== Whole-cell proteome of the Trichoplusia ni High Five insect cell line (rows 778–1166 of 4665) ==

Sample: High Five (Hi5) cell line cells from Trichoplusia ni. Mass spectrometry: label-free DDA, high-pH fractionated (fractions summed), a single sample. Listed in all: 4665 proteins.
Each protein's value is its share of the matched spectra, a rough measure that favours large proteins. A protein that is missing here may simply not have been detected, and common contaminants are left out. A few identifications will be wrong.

rank,gene_name,name,share (%)
778,LOC113497454,Protein peste-like isoform X1,0.024
779,LOC113500981,H/ACA ribonucleoprotein complex subunit,0.024
780,LOC113491833,Piwi-like protein Ago3,0.024
781,LOC113508756,Thioredoxin domain-containing protein 17,0.023
782,LOC113503210,Protein D2-like isoform X1,0.023
783,LOC113500134,RNA-binding protein 28,0.023
784,LOC113500072,ATP-dependent RNA helicase,0.023
785,LOC113492563,Formin-binding protein 1-like isoform X1,0.023
786,LOC113502173,HECT-type E3 ubiquitin transferase,0.023
787,LOC113508446,Glutamine-dependent NAD(+) synthetase,0.023
788,LOC113506359,Transcriptional repressor p66-alpha-like,0.023
789,LOC113502579,BOS complex subunit NCLN,0.023
790,LOC113492751,V-type proton ATPase subunit H isoform X2,0.023
791,LOC113505511,m7GpppX diphosphatase,0.023
792,LOC113499032,G protein-coupled receptor kinase,0.023
793,LOC113492296,Programmed cell death protein 4,0.023
794,LOC113505304,Nucleoporin SEH1,0.023
795,LOC113497534,THO complex subunit 1,0.023
796,LOC113494918,Pleckstrin homology domain-containing family F member 2 isoform X1,0.023
797,LOC113503913,Uncharacterized protein LOC113503913 isoform X1,0.023
798,LOC113494385,RNA helicase,0.023
799,LOC113504654,TBC1 domain family member 9,0.023
800,LOC113508528,Sorting nexin,0.023
801,LOC113496262,Solute carrier family 12 member 9,0.023
802,LOC113507675,U3 small nucleolar RNA-associated protein 14 homolog B,0.023
803,LOC113505388,Eukaryotic translation initiation factor 3 subunit J,0.023
804,LOC113493110,patronin-like,0.023
805,LOC113492038,RING-type E3 ubiquitin transferase,0.023
806,LOC113499177,Inositol-3-phosphate synthase,0.023
807,LOC113497733,Transport and Golgi organization protein 1 isoform X1,0.023
808,LOC113492909,Large ribosomal subunit protein uL1,0.023
809,LOC113503789,"Hydroxyacyl-coenzyme A dehydrogenase, mitochondrial",0.023
810,LOC113496536,Uncharacterized protein CG16817-like,0.023
811,LOC113501060,Glucose-6-phosphate 1-dehydrogenase,0.023
812,LOC113492339,Uncharacterized protein LOC113492339 isoform X1,0.022
813,LOC113502727,Isocitrate dehydrogenase,0.022
814,LOC113505327,UMP-CMP kinase,0.022
815,LOC113491935,Nuclear pore complex protein Nup214,0.022
816,LOC113508904,Motile sperm domain-containing protein 2-like,0.022
817,LOC113497274,Polypeptide N-acetylgalactosaminyltransferase,0.022
818,LOC113499639,Histone acetyltransferase type B catalytic subunit,0.022
819,LOC113492671,Large ribosomal subunit protein eL30,0.022
820,LOC113492603,Succinate--CoA ligase,0.022
821,LOC113502134,Deoxyribodipyrimidine photo-lyase,0.022
822,LOC113497273,Engulfment and cell motility protein 1,0.022
823,LOC113501109,HEAT repeat-containing protein 1,0.022
824,LOC113496972,Serrate RNA effector molecule homolog,0.022
825,LOC113495460,Translocation protein SEC63 homolog,0.022
826,LOC113502317,Phospholipase A-2-activating protein,0.022
827,LOC113496325,Protein unc-45 homolog B,0.022
828,LOC113499670,UDP-glucuronosyltransferase,0.022
829,LOC113507998,Nuclear pore complex protein Nup50-like,0.022
830,LOC113501285,Dynactin subunit 4,0.022
831,LOC113496813,Adenylate kinase,0.022
832,LOC113498931,Glucosamine 6-phosphate N-acetyltransferase,0.022
833,LOC113495264,Probable rRNA-processing protein EBP2 homolog,0.022
834,LOC113499707,WW domain-binding protein 11,0.022
835,LOC113499340,Serine/arginine-rich splicing factor 5 isoform X1,0.022
836,LOC113502965,Squamous cell carcinoma antigen recognized by T-cells 3,0.022
837,LOC113502798,RRP12-like protein,0.022
838,LOC113496317,"ArfGAP with SH3 domain, ANK repeat and PH domain-containing protein isoform X1",0.022
839,LOC113503156,Large ribosomal subunit protein uL24m,0.022
840,LOC113504959,Flavin reductase (NADPH),0.022
841,LOC113494262,Anillin-like isoform X1,0.022
842,LOC113504448,Transmembrane GTPase Marf,0.022
843,LOC113501817,Proteasome inhibitor PI31 subunit,0.022
844,LOC113492184,"Probable enoyl-CoA hydratase, mitochondrial",0.022
845,LOC113501404,Nuclear pore complex protein Nup160,0.022
846,LOC113499867,Host cell factor 1,0.022
847,LOC113500141,"N-alpha-acetyltransferase 15, NatA auxiliary subunit-like isoform X1",0.022
848,LOC113502390,Lambda-crystallin homolog,0.022
849,LOC113494588,GAS2-like protein pickled eggs,0.022
850,LOC113495493,N-acetyl-D-glucosamine kinase,0.022
851,LOC113500926,Titin homolog,0.022
852,LOC113503821,"Probable splicing factor, arginine/serine-rich 7",0.022
853,LOC113498319,Toll-like receptor 6,0.022
854,LOC113498635,Ubiquitin conjugation factor E4 A,0.022
855,LOC113504364,Farnesyl pyrophosphate synthase,0.022
856,LOC113502730,Complex I-49kD,0.022
857,LOC113496668,Small ribosomal subunit protein mS29,0.022
858,LOC113492641,S-formylglutathione hydrolase,0.022
859,LOC113499445,DNA replication licensing factor MCM2,0.022
860,LOC113503303,Centrosome-associated zinc finger protein CP190,0.022
861,LOC113507201,Tenascin-like isoform X1,0.022
862,LOC113499530,peptidylprolyl isomerase,0.022
863,LOC113492784,GTPase-activating protein,0.022
864,LOC113492996,Protein split ends isoform X1,0.022
865,LOC113506617,Coatomer subunit beta,0.022
866,LOC113502180,Rab GTPase-binding effector protein 1 isoform X1,0.022
867,LOC113498599,Importin subunit alpha,0.022
868,LOC113499156,CDK-activating kinase assembly factor MAT1,0.022
869,LOC113497136,Serine/threonine-protein kinase RIO1,0.022
870,LOC113500847,Guanine nucleotide-binding protein subunit alpha,0.022
871,LOC113496780,Translation initiation factor eIF2B subunit delta,0.022
872,LOC113495890,Rho guanine nucleotide exchange factor 28,0.022
873,LOC113497457,Protein FAM151B isoform X1,0.022
874,LOC113497863,S-(hydroxymethyl)glutathione dehydrogenase,0.021
875,LOC113504784,asparaginase,0.021
876,LOC113493971,Coatomer subunit gamma,0.021
877,LOC113496671,Sex-regulated protein janus-A,0.021
878,LOC113495246,DNA sliding clamp PCNA,0.021
879,LOC113497658,non-specific serine/threonine protein kinase,0.021
880,LOC113503382,Uncharacterized protein LOC113503382,0.021
881,LOC113498906,H/ACA ribonucleoprotein complex subunit 2-like protein,0.021
882,LOC113501041,Alsin isoform X1,0.021
883,LOC113495846,NEDD8-activating enzyme E1 regulatory subunit,0.021
884,LOC113502160,WD repeat and HMG-box DNA-binding protein 1,0.021
885,LOC113496590,poly(A)-specific ribonuclease,0.021
886,LOC113497167,Uncharacterized protein LOC113497167 isoform X1,0.021
887,LOC113501910,Uncharacterized protein LOC113501910 isoform X1,0.021
888,LOC113492255,Transferrin-like,0.021
889,LOC113508386,Bestrophin homolog,0.021
890,LOC113501510,Lysosomal Pro-X carboxypeptidase,0.021
891,LOC113496708,Protein hu-li tai shao isoform X1,0.021
892,LOC113496362,Ribosomal RNA-processing protein 42,0.021
893,LOC113492761,"GTP:AMP phosphotransferase, mitochondrial",0.021
894,LOC113498636,Probable ATP-dependent RNA helicase spindle-E,0.021
895,LOC113501834,U2 snRNP-associated SURP motif-containing protein isoform X1,0.021
896,LOC113492940,Replication factor C subunit 1,0.021
897,LOC113506105,MICAL-like protein 1 isoform X1,0.021
898,LOC113493839,Phosphatidylinositol 5-phosphate 4-kinase type-2 alpha isoform X1,0.021
899,LOC113492740,non-specific serine/threonine protein kinase,0.021
900,LOC113499323,Dynein axonemal assembly factor 1 homolog,0.021
901,LOC113496598,Immunoglobulin-binding protein 1,0.021
902,LOC113504482,Caspase Dronc,0.021
903,LOC113503681,Adenosine kinase,0.021
904,LOC113501495,DNA primase large subunit,0.021
905,LOC113492074,Myosin-IB isoform X1,0.021
906,LOC113504850,Collagen type IV alpha-3-binding protein,0.021
907,LOC113504803,Atlastin-like isoform X1,0.021
908,LOC113507229,ATP synthase subunit alpha,0.021
909,LOC113502750,Condensin complex subunit 3,0.021
910,LOC113501752,Uncharacterized protein LOC113501752,0.021
911,LOC113496324,Ribosome assembly factor mrt4,0.021
912,LOC113497806,WD repeat-containing protein 26,0.021
913,LOC113501275,Glycerol-3-phosphate phosphatase-like,0.021
914,LOC113504646,Acyl-CoA-binding protein homolog,0.021
915,LOC113497647,Down syndrome cell adhesion molecule-like protein Dscam2 isoform X1,0.021
916,LOC113501038,"NADH dehydrogenase [ubiquinone] flavoprotein 1, mitochondrial",0.021
917,LOC113493345,SPARC,0.021
918,LOC113501448,"3-hydroxyisobutyryl-CoA hydrolase, mitochondrial",0.021
919,LOC113500799,protein draper-like,0.021
920,LOC113493077,Ubiquitin-like-conjugating enzyme ATG3,0.021
921,LOC113500262,Thymosin beta isoform X1,0.021
922,LOC113494748,BAG domain-containing protein Samui isoform X1,0.021
923,LOC113499099,"Ubiquinone biosynthesis monooxygenase COQ6, mitochondrial",0.02
924,LOC113499231,Ribosome biogenesis protein NOP53,0.02
925,LOC113495090,Probable RNA-binding protein CG14230,0.02
926,LOC113500167,Brain tumor protein isoform X1,0.02
927,LOC113494703,Small subunit processome component 20 homolog,0.02
928,LOC113503654,Plexin domain-containing protein 2,0.02
929,LOC113508758,Tetratricopeptide repeat protein 27,0.02
930,LOC113498900,Ecdysteroid-phosphate phosphatase,0.02
931,LOC113505558,Exportin-7-B isoform X1,0.02
932,LOC113502733,Antichymotrypsin-1-like isoform X1,0.02
933,LOC113493523,AP-3 complex subunit delta,0.02
934,LOC113502479,Protein SGT1 homolog,0.02
935,LOC113508379,Translation initiation factor eIF2B subunit epsilon,0.02
936,LOC113509025,Gelsolin-like isoform X1,0.02
937,LOC113496963,phosphatidate phosphatase,0.02
938,LOC113493013,DnaJ homolog subfamily C member 3,0.02
939,LOC113494446,Vacuolar protein sorting-associated protein 37C,0.02
940,LOC113506397,Protein FAM114A2,0.02
941,LOC113498099,CCR4-NOT transcription complex subunit 4,0.02
942,LOC113499897,Malignant T-cell-amplified sequence 1 homolog,0.02
943,LOC113504962,RRP15-like protein,0.02
944,LOC113500805,PH and SEC7 domain-containing protein 1,0.02
945,LOC113493098,Signal transducing adapter molecule 1,0.02
946,LOC113504108,RNA helicase,0.02
947,LOC113498367,TATA element modulatory factor,0.02
948,LOC113500651,Uncharacterized protein LOC113500651,0.02
949,LOC113507625,Serine/threonine-protein kinase TOR,0.02
950,LOC113503664,Uncharacterized protein LOC113503664,0.02
951,LOC113505915,Prefoldin subunit 2,0.02
952,LOC113502319,IST1 homolog,0.02
953,LOC113496065,Epimerase family protein SDR39U1 isoform X1,0.02
954,LOC113492259,Charged multivesicular body protein 7 isoform X1,0.02
955,LOC113504919,Protein sel-1 homolog 1 isoform X1,0.02
956,LOC113498472,Claspin-like,0.02
957,LOC113501981,Cyclin-H,0.02
958,LOC113498092,Uncharacterized protein LOC113498092,0.019
959,LOC113506680,COP9 signalosome complex subunit 5,0.019
960,LOC113495810,"Persulfide dioxygenase ETHE1, mitochondrial",0.019
961,LOC113497396,Cysteine and histidine-rich domain-containing protein,0.019
962,LOC113501037,mRNA-capping enzyme,0.019
963,LOC113504382,U4/U6 small nuclear ribonucleoprotein Prp31,0.019
964,LOC113507917,UDP-glucose 6-dehydrogenase,0.019
965,LOC113504729,Bromodomain adjacent to zinc finger domain protein 1A,0.019
966,LOC113508865,U1 small nuclear ribonucleoprotein 70 kDa,0.019
967,LOC113508990,"28S ribosomal protein S35, mitochondrial",0.019
968,LOC113494539,(3R)-3-hydroxyacyl-CoA dehydrogenase,0.019
969,LOC113492348,Protein mahjong isoform X1,0.019
970,LOC113494675,THO complex subunit 3,0.019
971,LOC113496361,Sequestosome-1-like isoform X1,0.019
972,LOC113494928,Uncharacterized protein LOC113494928 isoform X1,0.019
973,LOC113493261,LIM domain-containing protein jub,0.019
974,LOC113498502,Lissencephaly-1 homolog,0.019
975,LOC113508429,Caprin homolog,0.019
976,LOC113493809,omega-amidase,0.019
977,LOC113494682,Eukaryotic translation initiation factor 3 subunit B,0.019
978,LOC113494851,DNA-directed RNA polymerase subunit beta,0.019
979,LOC113493827,Peroxisomal N(1)-acetyl-spermine/spermidine oxidase-like,0.019
980,LOC113496782,Dolichyl-diphosphooligosaccharide--protein glycosyltransferase subunit 1,0.019
981,LOC113497787,Non-lysosomal glucosylceramidase,0.019
982,LOC113494769,Equilibrative nucleoside transporter 1-like isoform X1,0.019
983,LOC113492800,Carboxylic ester hydrolase,0.019
984,LOC113505436,Dipeptidyl peptidase 9 isoform X1,0.019
985,LOC113506679,AP-1 complex subunit gamma,0.019
986,LOC113496341,leucine--tRNA ligase,0.019
987,LOC113498303,Oligomycin sensitivity conferral protein,0.019
988,LOC113493424,Lipid storage droplets surface-binding protein 2 isoform X1,0.019
989,LOC113495091,Clathrin interactor 1,0.019
990,LOC113502492,Uncharacterized protein LOC113502492 isoform X1,0.019
991,LOC113501403,Nucleolar protein 10,0.019
992,LOC113501576,non-specific serine/threonine protein kinase,0.019
993,LOC113493062,Sentrin-specific protease 1-like,0.019
994,LOC113505957,Probable prefoldin subunit 6,0.019
995,LOC113504763,Adipocyte plasma membrane-associated protein-like,0.019
996,LOC113502258,Sorting nexin,0.019
997,LOC113500745,SH3 domain-containing kinase-binding protein 1-like isoform X1,0.019
998,LOC113497289,Beta-hexosaminidase,0.019
999,LOC113497383,procollagen-proline 4-dioxygenase,0.019
1000,LOC113495776,Eukaryotic translation initiation factor 5,0.019
1001,LOC113508950,Ferrochelatase,0.019
1002,LOC113501039,Beta-lactamase-like protein 2 homolog,0.019
1003,LOC113494601,Uncharacterized protein LOC113494601 isoform X1,0.019
1004,LOC113507001,NADPH--cytochrome P450 reductase,0.019
1005,LOC113494267,Small ribosomal subunit protein uS15m,0.019
1006,LOC113504303,Cyclin-T-like,0.019
1007,LOC113508501,Thymidylate synthase,0.019
1008,LOC113504870,polyribonucleotide nucleotidyltransferase,0.019
1009,LOC113503327,Importin-11 isoform X1,0.019
1010,LOC113500545,Methionine aminopeptidase,0.019
1011,LOC113495237,Protein transport protein Sec24A-like,0.019
1012,LOC113496853,Uncharacterized protein LOC113496853,0.019
1013,LOC113494730,Uncharacterized protein LOC113494730,0.019
1014,LOC113503435,"28S ribosomal protein S30, mitochondrial",0.019
1015,LOC113503864,U5 small nuclear ribonucleoprotein 40 kDa protein,0.019
1016,LOC113499295,Phosphatidylinositol 4-kinase type 2,0.019
1017,LOC113495991,Vacuolar protein sorting-associated protein 45,0.019
1018,LOC113497785,Phosphoinositide 3-kinase adapter protein 1 isoform X1,0.019
1019,LOC113506974,"A-kinase anchor protein 1, mitochondrial",0.019
1020,LOC113496366,Ras GTPase-activating-like protein IQGAP1,0.019
1021,LOC113494580,Xaa-Pro aminopeptidase 3,0.019
1022,LOC113507609,Uncharacterized protein LOC113507609 isoform X1,0.019
1023,LOC113498649,Rho guanine nucleotide exchange factor 10,0.019
1024,LOC113500331,Uncharacterized protein LOC113500331,0.019
1025,LOC113501796,Small ribosomal subunit protein mS31,0.019
1026,LOC113501801,Ankyrin repeat and zinc finger domain-containing protein 1-like,0.019
1027,LOC113497947,Phosphotransferase,0.018
1028,LOC113504292,Transcription initiation factor TFIID subunit 4 isoform X1,0.018
1029,LOC113494291,"Acyl-CoA synthetase family member 3, mitochondrial",0.018
1030,LOC113502851,Deoxyribonuclease TATDN1,0.018
1031,LOC113502729,Ribosomal RNA processing protein 1 homolog,0.018
1032,LOC113504443,Elongator complex protein 2,0.018
1033,LOC113508535,Survival of motor neuron-related-splicing factor 30,0.018
1034,LOC113495539,ATPase family AAA domain-containing protein 3A homolog,0.018
1035,LOC113509017,Protein HGH1 homolog,0.018
1036,LOC113496338,ER membrane protein complex subunit 1,0.018
1037,LOC113494595,TD and POZ domain-containing protein 5-like,0.018
1038,LOC113500605,V-type proton ATPase subunit a,0.018
1039,LOC113494362,L-dopachrome isomerase,0.018
1040,LOC113497517,ATPase family protein 2 homolog,0.018
1041,LOC113504468,Annexin,0.018
1042,LOC113499273,S-methyl-5'-thioadenosine phosphorylase,0.018
1043,LOC113494859,Nucleolar protein 12-like,0.018
1044,LOC113497228,PIH1 domain-containing protein 1,0.018
1045,LOC113493076,Group XV phospholipase A2-like,0.018
1046,LOC113493528,Unconventional myosin-XVIIIa isoform X1,0.018
1047,LOC113492237,Nuclear pore complex protein Nup85,0.018
1048,LOC113508348,Uroporphyrinogen decarboxylase,0.018
1049,LOC113501062,Protein ultraspiracle homolog,0.018
1050,LOC113505484,V-type proton ATPase subunit S1,0.018
1051,LOC113504068,Nucleolar protein 6-like,0.018
1052,LOC113500358,SWI/SNF-related matrix-associated actin-dependent regulator of chromatin subfamily E member 1-like isoform X1,0.018
1053,LOC113498223,Uncharacterized protein LOC113498223,0.018
1054,LOC113491942,Transformer-2 protein homolog beta isoform X1,0.018
1055,LOC113492968,DNA topoisomerase 2-binding protein 1,0.018
1056,LOC113496904,Tudor domain-containing protein 7,0.018
1057,L7QVN5,"phosphogluconate dehydrogenase (NADP(+)-dependent, decarboxylating)",0.018
1058,LOC113491732,Inositol hexakisphosphate and diphosphoinositol-pentakisphosphate kinase,0.018
1059,LOC113495566,Nuclear valosin-containing protein-like,0.018
1060,LOC113492718,Gamma-tubulin complex component 3 homolog isoform X1,0.018
1061,LOC113495660,Proteasome subunit beta,0.018
1062,LOC113494026,3-hydroxyacyl-CoA dehydrogenase type-2,0.018
1063,LOC113495605,Hsp70-binding protein 1,0.018
1064,LOC113502975,Pre-mRNA cleavage complex 2 protein Pcf11 isoform X1,0.018
1065,LOC113492781,Inter-alpha-trypsin inhibitor heavy chain H4-like isoform X1,0.018
1066,LOC113498139,Condensin complex subunit 2,0.018
1067,LOC113501832,kinesin-like protein Klp61F,0.018
1068,LOC113499900,AT-rich interactive domain-containing protein 2 isoform X1,0.018
1069,LOC113508097,"Enoyl-CoA hydratase domain-containing protein 2, mitochondrial",0.018
1070,LOC113505380,Ubiquitin-like protein FUBI,0.018
1071,LOC113493434,Protein nessun dorma,0.018
1072,LOC113498728,N-alpha-acetyltransferase 40,0.018
1073,LOC113505848,Phospholipase D3-like isoform X1,0.018
1074,LOC113492313,Conserved oligomeric Golgi complex subunit 7,0.018
1075,LOC113493773,Microtubule-associated protein futsch-like,0.018
1076,LOC113498844,Inositol polyphosphate 5-phosphatase K-like isoform X1,0.018
1077,LOC113501661,Titin-like,0.018
1078,LOC113507684,Oxidation resistance protein 1,0.017
1079,LOC113501696,von Willebrand factor A domain-containing protein 8,0.017
1080,LOC113506656,JNK-interacting protein 3,0.017
1081,LOC113501983,Huntington interacting protein related 1 isoform X1,0.017
1082,LOC113497829,ATPase family AAA domain-containing protein 2-like isoform X1,0.017
1083,LOC113498687,Calpain-7-like isoform X1,0.017
1084,LOC113507618,Regulation of nuclear pre-mRNA domain-containing protein 2,0.017
1085,LOC113505133,Uncharacterized protein LOC113505133 isoform X1,0.017
1086,LOC113496765,Uncharacterized protein LOC113496765,0.017
1087,LOC113495584,YLP motif-containing protein 1,0.017
1088,LOC113501331,TOM1-like protein 2 isoform X1,0.017
1089,LOC113501087,Eukaryotic translation initiation factor 5B isoform X1,0.017
1090,LOC113492699,RNA helicase,0.017
1091,LOC113496816,Aspartyl/asparaginyl beta-hydroxylase isoform X1,0.017
1092,LOC113492373,Dynactin subunit 1,0.017
1093,LOC113503141,non-specific serine/threonine protein kinase,0.017
1094,LOC113501358,Lariat debranching enzyme isoform X1,0.017
1095,LOC113497894,E3 UFM1-protein ligase 1 homolog,0.017
1096,LOC113501671,Ubiquitin carboxyl-terminal hydrolase,0.017
1097,LOC113498901,H/ACA ribonucleoprotein complex subunit 3,0.017
1098,LOC113492730,Transcription initiation factor TFIID subunit 6,0.017
1099,LOC113501043,protein-serine/threonine phosphatase,0.017
1100,LOC113497036,HEAT repeat-containing protein 3,0.017
1101,LOC113493769,Endoplasmic reticulum resident protein 29,0.017
1102,LOC113493518,Geranylgeranyl transferase type-2 subunit alpha,0.017
1103,LOC113500061,"Atypical kinase COQ8B, mitochondrial-like",0.017
1104,LOC113507649,Zinc finger CCHC domain-containing protein 9-like,0.017
1105,LOC113493303,Nucleolar complex protein 2 homolog,0.017
1106,LOC113500975,"Probable malonyl-CoA-acyl carrier protein transacylase, mitochondrial",0.017
1107,LOC113505490,Uncharacterized protein LOC113505490,0.017
1108,LOC113499293,Glutathione S-transferase 1-like,0.017
1109,LOC113504322,UBX domain-containing protein 4,0.017
1110,LOC113497759,La-related protein 7,0.017
1111,LOC113505076,Uncharacterized protein LOC113505076,0.017
1112,LOC113498286,Endothelin-converting enzyme homolog isoform X1,0.017
1113,LOC113492267,RNA exonuclease 4,0.017
1114,LOC113496100,Programmed cell death protein 5,0.017
1115,LOC113495753,Y-box factor homolog isoform X1,0.017
1116,LOC113495661,Synaptobrevin homolog YKT6,0.017
1117,LOC113493035,Uncharacterized protein LOC113493035,0.017
1118,LOC113497024,Carbonic anhydrase,0.017
1119,LOC113495785,RNA helicase,0.017
1120,LOC113492631,Translation initiation factor eIF2B subunit alpha,0.017
1121,LOC113499869,Unconventional myosin-Va isoform X1,0.017
1122,LOC113495774,Echinoderm microtubule-associated protein-like 2 isoform X1,0.017
1123,LOC113508814,Lymphokine-activated killer T-cell-originated protein kinase,0.017
1124,LOC113491793,Coronin,0.017
1125,LOC113493448,ubiquitinyl hydrolase 1,0.017
1126,LOC113497650,F-ATPase delta subunit,0.017
1127,LOC113496177,D-3-phosphoglycerate dehydrogenase,0.017
1128,LOC113503041,"Short-chain specific acyl-CoA dehydrogenase, mitochondrial",0.017
1129,LOC113492332,"Phosphate carrier protein, mitochondrial",0.017
1130,LOC113497215,Signal-induced proliferation-associated 1-like protein 2 isoform X2,0.017
1131,LOC113508048,"Protein tramtrack, beta isoform-like isoform X9",0.017
1132,LOC113497012,small monomeric GTPase,0.017
1133,LOC113491816,Ataxin-10,0.017
1134,LOC113505357,Dihydropteridine reductase,0.017
1135,LOC113501465,juvenile hormone epoxide hydrolase-like,0.017
1136,LOC113501635,Probable ATP-dependent RNA helicase DDX52,0.017
1137,LOC113495798,Ubiquitin-conjugating enzyme E2 G2,0.017
1138,LOC113491755,Zinc finger CCHC domain-containing protein 8 homolog,0.017
1139,LOC113499841,Uncharacterized protein LOC113499841 isoform X1,0.017
1140,LOC113499109,Serine/threonine-protein phosphatase 4 regulatory subunit 3 isoform X1,0.017
1141,LOC113497791,Disks large 1 tumor suppressor protein isoform X1,0.017
1142,LOC113492602,"NADPH:adrenodoxin oxidoreductase, mitochondrial",0.017
1143,LOC113497484,Zinc finger CCHC domain-containing protein 24-like,0.017
1144,LOC113493842,Clathrin heavy chain,0.017
1145,LOC113495099,Small ribosomal subunit protein uS9m,0.017
1146,LOC113500730,CDGSH iron-sulfur domain-containing protein 2 homologue,0.017
1147,LOC113493794,RNA helicase,0.017
1148,LOC113496754,Glucosidase 2 subunit beta,0.017
1149,LOC113500132,E3 ubiquitin-protein ligase,0.017
1150,LOC113496237,Uncharacterized protein LOC113496237,0.016
1151,LOC113503775,Heterogeneous nuclear ribonucleoprotein K isoform X1,0.016
1152,LOC113497954,"Succinate-semialdehyde dehydrogenase, mitochondrial",0.016
1153,LOC113496448,Queuosine 5'-phosphate N-glycosylase/hydrolase,0.016
1154,LOC113505827,NCK-interacting protein with SH3 domain isoform X1,0.016
1155,LOC113496070,N-alpha-acetyltransferase 20,0.016
1156,LOC113500508,V-type proton ATPase subunit F,0.016
1157,LOC113499036,Condensin complex subunit 1,0.016
1158,LOC113495298,DNA replication licensing factor MCM6,0.016
1159,LOC113504504,WD repeat-containing protein 46,0.016
1160,LOC113501963,Protein KRI1 homolog,0.016
1161,LOC113497701,SUMO-activating enzyme subunit,0.016
1162,LOC113502786,Uncharacterized protein LOC113502786 isoform X1,0.016
1163,LOC113497629,Probable serine/threonine-protein kinase tsuA,0.016
1164,LOC113492500,baculoviral IAP repeat-containing protein 6-like,0.016
1165,LOC113502501,SID1 transmembrane family member 1-like isoform X1,0.016
1166,LOC113506357,Maternal protein exuperantia,0.016